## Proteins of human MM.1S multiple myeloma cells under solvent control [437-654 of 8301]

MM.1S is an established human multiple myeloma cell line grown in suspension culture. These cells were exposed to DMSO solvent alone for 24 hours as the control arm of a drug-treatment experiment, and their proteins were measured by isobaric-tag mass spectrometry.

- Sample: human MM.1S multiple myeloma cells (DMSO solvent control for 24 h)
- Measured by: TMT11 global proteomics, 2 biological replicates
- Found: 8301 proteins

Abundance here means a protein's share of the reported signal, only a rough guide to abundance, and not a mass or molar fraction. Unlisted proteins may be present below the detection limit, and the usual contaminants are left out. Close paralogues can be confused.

| rank | gene | description | abundance (%) |
| --- | --- | --- | --- |
| 437 | IARS2 | Isoleucine--tRNA ligase, mitochondrial | 0.043 |
| 438 | PPP2R2A | Serine/threonine-protein phosphatase 2A 55 kDa regulatory subunit B alpha isoform | 0.043 |
| 439 | PGD | 6-phosphogluconate dehydrogenase, decarboxylating | 0.043 |
| 440 | ENO2 | Gamma-enolase | 0.043 |
| 441 | EEF1B2 | Elongation factor 1-beta | 0.043 |
| 442 | ARFGEF2 | Brefeldin A-inhibited guanine nucleotide-exchange protein 2 | 0.043 |
| 443 | EIF3J | Eukaryotic translation initiation factor 3 subunit J | 0.043 |
| 444 | VCL | Vinculin | 0.043 |
| 445 | POLD1 | DNA polymerase delta catalytic subunit | 0.043 |
| 446 | PPP1R12A | Protein phosphatase 1 regulatory subunit 12A | 0.043 |
| 447 | IPO7 | Importin-7 | 0.043 |
| 448 | HADHB | Trifunctional enzyme subunit beta, mitochondrial | 0.043 |
| 449 | GOT1 | Aspartate aminotransferase, cytoplasmic | 0.043 |
| 450 | RUFY1 | RUN and FYVE domain-containing protein 1 | 0.043 |
| 451 | GEMIN5 | Gem-associated protein 5 | 0.043 |
| 452 | SRRM2 | Serine/arginine repetitive matrix protein 2 | 0.043 |
| 453 | LIG3 | DNA ligase 3 | 0.043 |
| 454 | ITGB7 | Integrin beta-7 | 0.043 |
| 455 | GLUD1/GLUD2 | Glutamate dehydrogenase 1, mitochondrial | 0.042 |
| 456 | PSMC1 | 26S proteasome regulatory subunit 4 | 0.042 |
| 457 | DOCK10 | Dedicator of cytokinesis protein 10 | 0.042 |
| 458 | SRP68 | Signal recognition particle subunit SRP68 | 0.042 |
| 459 | GTF3C1 | General transcription factor 3C polypeptide 1 | 0.042 |
| 460 | SEMA4A | Semaphorin-4A | 0.042 |
| 461 | IGLL5/IGLC1 | Immunoglobulin lambda-like polypeptide 5 | 0.042 |
| 462 | MACROH2A1 | Core histone macro-H2A.1 | 0.042 |
| 463 | LTA4H | Leukotriene A-4 hydrolase | 0.042 |
| 464 | RPS27A | Ubiquitin-ribosomal protein eS31 fusion protein | 0.042 |
| 465 | SUPT6H | Transcription elongation factor SPT6 | 0.042 |
| 466 | NIPBL | Nipped-B-like protein | 0.042 |
| 467 | AK2 | Adenylate kinase 2, mitochondrial | 0.042 |
| 468 | DDX23 | Probable ATP-dependent RNA helicase DDX23 | 0.042 |
| 469 | LETM1 | Mitochondrial proton/calcium exchanger protein | 0.042 |
| 470 | PTPN6 | Tyrosine-protein phosphatase non-receptor type 6 | 0.042 |
| 471 | PAK2 | Serine/threonine-protein kinase PAK 2 | 0.042 |
| 472 | ERC1 | ELKS/Rab6-interacting/CAST family member 1 | 0.042 |
| 473 | UCHL1 | Ubiquitin carboxyl-terminal hydrolase isozyme L1 | 0.041 |
| 474 | RALY | RNA-binding protein Raly | 0.041 |
| 475 | PKP2 | Plakophilin-2 | 0.041 |
| 476 | SLK | STE20-like serine/threonine-protein kinase | 0.041 |
| 477 | MZB1 | Marginal zone B- and B1-cell-specific protein | 0.041 |
| 478 | RAB3GAP2 | Rab3 GTPase-activating protein non-catalytic subunit | 0.041 |
| 479 | CSK | Tyrosine-protein kinase CSK | 0.041 |
| 480 | PAPSS1 | Bifunctional 3'-phosphoadenosine 5'-phosphosulfate synthase 1 | 0.041 |
| 481 | TMF1 | TATA element modulatory factor | 0.041 |
| 482 | ELMO1 | Engulfment and cell motility protein 1 | 0.041 |
| 483 | PTBP1 | Polypyrimidine tract-binding protein 1 | 0.041 |
| 484 | CYFIP2 | Cytoplasmic FMR1-interacting protein 2 | 0.041 |
| 485 | EXOC2 | Exocyst complex component 2 | 0.041 |
| 486 | UBE2O | (E3-independent) E2 ubiquitin-conjugating enzyme | 0.041 |
| 487 | FABP5 | Fatty acid-binding protein 5 | 0.041 |
| 488 | UNC45A | Protein unc-45 homolog A | 0.041 |
| 489 | SSRP1 | FACT complex subunit SSRP1 | 0.041 |
| 490 | FUBP1 | Far upstream element-binding protein 1 | 0.041 |
| 491 | ANKHD1 | Ankyrin repeat and KH domain-containing protein 1 | 0.041 |
| 492 | IDE | Insulin-degrading enzyme | 0.041 |
| 493 | SARS1 | Serine--tRNA ligase, cytoplasmic | 0.041 |
| 494 | RASAL3 | RAS protein activator like-3 | 0.04 |
| 495 | NHERF1 | Na(+)/H(+) exchange regulatory cofactor NHE-RF1 | 0.04 |
| 496 | PPP1CA | Serine/threonine-protein phosphatase PP1-alpha catalytic subunit | 0.04 |
| 497 | ATAD2 | ATPase family AAA domain-containing protein 2 | 0.04 |
| 498 | CAPN2 | Calpain-2 catalytic subunit | 0.04 |
| 499 | HADH | Hydroxyacyl-coenzyme A dehydrogenase, mitochondrial | 0.04 |
| 500 | NUP210 | Nuclear pore membrane glycoprotein 210 | 0.04 |
| 501 | RTCB | RNA-splicing ligase RtcB homolog | 0.04 |
| 502 | RCC2 | Protein RCC2 | 0.04 |
| 503 | NBAS | NBAS subunit of NRZ tethering complex | 0.04 |
| 504 | HDGF | Hepatoma-derived growth factor | 0.04 |
| 505 | RPN2 | Dolichyl-diphosphooligosaccharide--protein glycosyltransferase subunit 2 | 0.04 |
| 506 | SUCLG2 | Succinate--CoA ligase [GDP-forming] subunit beta, mitochondrial | 0.04 |
| 507 | OGA | Protein O-GlcNAcase | 0.04 |
| 508 | CAPN1 | Calpain-1 catalytic subunit | 0.04 |
| 509 | NAMPT | Nicotinamide phosphoribosyltransferase | 0.04 |
| 510 | TRIM25 | E3 ubiquitin/ISG15 ligase TRIM25 | 0.039 |
| 511 | EIF3D | Eukaryotic translation initiation factor 3 subunit D | 0.039 |
| 512 | PCBP1 | Poly(rC)-binding protein 1 | 0.039 |
| 513 | ALDH1L2 | Mitochondrial 10-formyltetrahydrofolate dehydrogenase | 0.039 |
| 514 | PARK7 | Parkinson disease protein 7 | 0.039 |
| 515 | HEATR5B | HEAT repeat-containing protein 5B | 0.039 |
| 516 | AFG3L2 | Mitochondrial inner membrane m-AAA protease component AFG3L2 | 0.039 |
| 517 | PFKL | ATP-dependent 6-phosphofructokinase, liver type | 0.039 |
| 518 | XPO5 | Exportin-5 | 0.039 |
| 519 | G3BP1 | Ras GTPase-activating protein-binding protein 1 | 0.039 |
| 520 | POLR3A | DNA-directed RNA polymerase III subunit RPC1 | 0.039 |
| 521 | MYO5B | Unconventional myosin-Vb | 0.039 |
| 522 | ATAD3A | ATPase family AAA domain-containing protein 3A | 0.039 |
| 523 | NUDC | Nuclear migration protein nudC | 0.039 |
| 524 | ACAT1 | Acetyl-CoA acetyltransferase, mitochondrial | 0.039 |
| 525 | PNPT1 | Polyribonucleotide nucleotidyltransferase 1, mitochondrial | 0.039 |
| 526 | SCPEP1 | Retinoid-inducible serine carboxypeptidase | 0.039 |
| 527 | ANXA11 | Annexin A11 | 0.039 |
| 528 | BOD1L1 | Biorientation of chromosomes in cell division protein 1-like 1 | 0.039 |
| 529 | XRN1 | 5'-3' exoribonuclease 1 | 0.039 |
| 530 | HBS1L | HBS1-like protein | 0.038 |
| 531 | CKAP4 | Cytoskeleton-associated protein 4 | 0.038 |
| 532 | EHD1 | EH domain-containing protein 1 | 0.038 |
| 533 | PHB2 | Prohibitin-2 | 0.038 |
| 534 | ACIN1 | Apoptotic chromatin condensation inducer 1 | 0.038 |
| 535 | AHCY | Adenosylhomocysteinase | 0.038 |
| 536 | CALM3/CALM2/CALM1 | Calmodulin-3 | 0.038 |
| 537 | PTMA | Prothymosin alpha | 0.038 |
| 538 | ATP13A1 | Endoplasmic reticulum transmembrane helix translocase | 0.038 |
| 539 | HSD17B10 | 3-hydroxyacyl-CoA dehydrogenase type-2 | 0.038 |
| 540 | NAT10 | RNA cytidine acetyltransferase | 0.038 |
| 541 | YWHAQ | 14-3-3 protein theta | 0.038 |
| 542 | OGDH | 2-oxoglutarate dehydrogenase complex component E1 | 0.038 |
| 543 | RDX | Radixin | 0.038 |
| 544 | SCP2 | Sterol carrier protein 2 | 0.038 |
| 545 | CHMP4B | Charged multivesicular body protein 4b | 0.038 |
| 546 | STK4 | Serine/threonine-protein kinase 4 | 0.038 |
| 547 | CUL3 | Cullin-3 | 0.038 |
| 548 | HNRNPAB | Heterogeneous nuclear ribonucleoprotein A/B | 0.037 |
| 549 | AIFM1 | Apoptosis-inducing factor 1, mitochondrial | 0.037 |
| 550 | NSF | Vesicle-fusing ATPase | 0.037 |
| 551 | DKC1 | H/ACA ribonucleoprotein complex subunit DKC1 | 0.037 |
| 552 | EIF4B | Eukaryotic translation initiation factor 4B | 0.037 |
| 553 | FHOD1 | FH1/FH2 domain-containing protein 1 | 0.037 |
| 554 | RAB1B | Ras-related protein Rab-1B | 0.037 |
| 555 | ERP29 | Endoplasmic reticulum resident protein 29 | 0.037 |
| 556 | HMGB1/HMGB1P1 | High mobility group protein B1 | 0.037 |
| 557 | EPS15L1 | Epidermal growth factor receptor substrate 15-like 1 | 0.037 |
| 558 | KARS1 | Lysine--tRNA ligase | 0.037 |
| 559 | CPSF1 | Cleavage and polyadenylation specificity factor subunit 1 | 0.037 |
| 560 | SQOR | Sulfide:quinone oxidoreductase, mitochondrial | 0.037 |
| 561 | ZC3HAV1 | Zinc finger CCCH-type antiviral protein 1 | 0.037 |
| 562 | ARPC2 | Actin-related protein 2/3 complex subunit 2 | 0.037 |
| 563 | CASP3 | Caspase-3 | 0.037 |
| 564 | ABCF1 | ATP-binding cassette sub-family F member 1 | 0.037 |
| 565 | SEPTIN7 | Septin-7 | 0.037 |
| 566 | KIF15 | Kinesin-like protein KIF15 | 0.037 |
| 567 | CBX3 | Chromobox protein homolog 3 | 0.036 |
| 568 | MAPRE1 | Microtubule-associated protein RP/EB family member 1 | 0.036 |
| 569 | ZNF638 | Zinc finger protein 638 | 0.036 |
| 570 | EXOSC10 | Exosome complex component 10 | 0.036 |
| 571 | RAB3GAP1 | Rab3 GTPase-activating protein catalytic subunit | 0.036 |
| 572 | CEBPZ | CCAAT/enhancer-binding protein zeta | 0.036 |
| 573 | ARID1A | AT-rich interactive domain-containing protein 1A | 0.036 |
| 574 | NRDC | Nardilysin | 0.036 |
| 575 | EIF3L | Eukaryotic translation initiation factor 3 subunit L | 0.036 |
| 576 | TIMM44 | Mitochondrial import inner membrane translocase subunit TIM44 | 0.036 |
| 577 | RPS12 | Small ribosomal subunit protein eS12 | 0.036 |
| 578 | PALM2AKAP2 | PALM2-AKAP2 fusion protein | 0.036 |
| 579 | SKIC3 | Superkiller complex protein 3 | 0.036 |
| 580 | ILF2 | Interleukin enhancer-binding factor 2 | 0.036 |
| 581 | FXR1 | RNA-binding protein FXR1 | 0.036 |
| 582 | RUVBL1 | RuvB-like 1 | 0.036 |
| 583 | PSMC3 | 26S proteasome regulatory subunit 6A | 0.036 |
| 584 | PNN | Pinin | 0.036 |
| 585 | RPL12 | Large ribosomal subunit protein uL11 | 0.036 |
| 586 | DHX30 | ATP-dependent RNA helicase DHX30 | 0.036 |
| 587 | WDR11 | WD repeat-containing protein 11 | 0.036 |
| 588 | ESYT1 | Extended synaptotagmin-1 | 0.036 |
| 589 | PREP | Prolyl endopeptidase | 0.035 |
| 590 | DBI | Acyl-CoA-binding protein | 0.035 |
| 591 | EPB41 | Protein 4.1 | 0.035 |
| 592 | CAPRIN1 | Caprin-1 | 0.035 |
| 593 | MSI2 | RNA-binding protein Musashi homolog 2 | 0.035 |
| 594 | ADSL | Adenylosuccinate lyase | 0.035 |
| 595 | OPTN | Optineurin | 0.035 |
| 596 | GLRX3 | Glutaredoxin-3 | 0.035 |
| 597 | ST13/ST13P5/ST13P4 | Hsc70-interacting protein | 0.035 |
| 598 | TPX2 | Targeting protein for Xklp2 | 0.035 |
| 599 | SEPTIN9 | Septin-9 | 0.035 |
| 600 | DHX15 | ATP-dependent RNA helicase DHX15 | 0.035 |
| 601 | HELLS | Lymphoid-specific helicase | 0.035 |
| 602 | CUL4B | Cullin-4B | 0.035 |
| 603 | CYCS | Cytochrome c | 0.035 |
| 604 | APEH | Acylamino-acid-releasing enzyme | 0.035 |
| 605 | PHF3 | PHD finger protein 3 | 0.035 |
| 606 | SNX5 | Sorting nexin-5 | 0.035 |
| 607 | DOCK4 | Dedicator of cytokinesis protein 4 | 0.035 |
| 608 | SEC16A | Protein transport protein Sec16A | 0.035 |
| 609 | NOP56 | Nucleolar protein 56 | 0.035 |
| 610 | AIMP1 | Aminoacyl tRNA synthase complex-interacting multifunctional protein 1 | 0.035 |
| 611 | TMPO | Lamina-associated polypeptide 2, isoform alpha | 0.035 |
| 612 | BIN2 | Bridging integrator 2 | 0.035 |
| 613 | MTA2 | Metastasis-associated protein MTA2 | 0.035 |
| 614 | LSP1 | Lymphocyte-specific protein 1 | 0.035 |
| 615 | ARHGAP18 | Rho GTPase-activating protein 18 | 0.035 |
| 616 | SDHA | Succinate dehydrogenase [ubiquinone] flavoprotein subunit, mitochondrial | 0.035 |
| 617 | UCHL5 | Ubiquitin carboxyl-terminal hydrolase | 0.035 |
| 618 | FKBP5 | Peptidyl-prolyl cis-trans isomerase FKBP5 | 0.035 |
| 619 | VDAC2 | Non-selective voltage-gated ion channel VDAC2 | 0.035 |
| 620 | TTLL12 | Tubulin--tyrosine ligase-like protein 12 | 0.035 |
| 621 | RPL6 | Large ribosomal subunit protein eL6 | 0.035 |
| 622 | PSMD6 | 26S proteasome non-ATPase regulatory subunit 6 | 0.035 |
| 623 | SF3A3 | Splicing factor 3A subunit 3 | 0.035 |
| 624 | GIGYF2 | GRB10-interacting GYF protein 2 | 0.035 |
| 625 | ACACA | Acetyl-CoA carboxylase 1 | 0.035 |
| 626 | RTRAF | RNA transcription, translation and transport factor protein | 0.035 |
| 627 | PGM2 | Phosphopentomutase | 0.035 |
| 628 | DDX18 | ATP-dependent RNA helicase DDX18 | 0.035 |
| 629 | USP47 | Ubiquitin carboxyl-terminal hydrolase 47 | 0.035 |
| 630 | PSME2 | Proteasome activator complex subunit 2 | 0.035 |
| 631 | RRP12 | RRP12-like protein | 0.035 |
| 632 | STRBP | Spermatid perinuclear RNA-binding protein | 0.034 |
| 633 | YTHDC2 | 3'-5' RNA helicase YTHDC2 | 0.034 |
| 634 | ATXN2L | Ataxin-2-like protein | 0.034 |
| 635 | ELAC2 | Zinc phosphodiesterase ELAC protein 2 | 0.034 |
| 636 | EDC4 | Enhancer of mRNA-decapping protein 4 | 0.034 |
| 637 | A0A1W2PNV4 | Actin-related protein 2/3 complex subunit 1A | 0.034 |
| 638 | COPS4 | COP9 signalosome complex subunit 4 | 0.034 |
| 639 | NUP133 | Nuclear pore complex protein Nup133 | 0.034 |
| 640 | RPL23A | Large ribosomal subunit protein uL23 | 0.034 |
| 641 | AP1B1 | AP-1 complex subunit beta-1 | 0.034 |
| 642 | CCAR1 | Cell division cycle and apoptosis regulator protein 1 | 0.034 |
| 643 | WASHC2A | WASH complex subunit 2A | 0.034 |
| 644 | STK10 | Serine/threonine-protein kinase 10 | 0.034 |
| 645 | RPL5 | Large ribosomal subunit protein uL18 | 0.034 |
| 646 | SPEN | Msx2-interacting protein | 0.034 |
| 647 | BLMH | Bleomycin hydrolase | 0.034 |
| 648 | PSPC1 | Paraspeckle component 1 | 0.034 |
| 649 | PHGDH | D-3-phosphoglycerate dehydrogenase | 0.034 |
| 650 | CDC5L | Cell division cycle 5-like protein | 0.034 |
| 651 | ATP2A3 | Sarcoplasmic/endoplasmic reticulum calcium ATPase 3 | 0.034 |
| 652 | H2AZ2/H2AZ1 | Histone H2A.V | 0.034 |
| 653 | SUGP2 | SURP and G-patch domain-containing protein 2 | 0.034 |
| 654 | RPL8 | Large ribosomal subunit protein uL2 | 0.034 |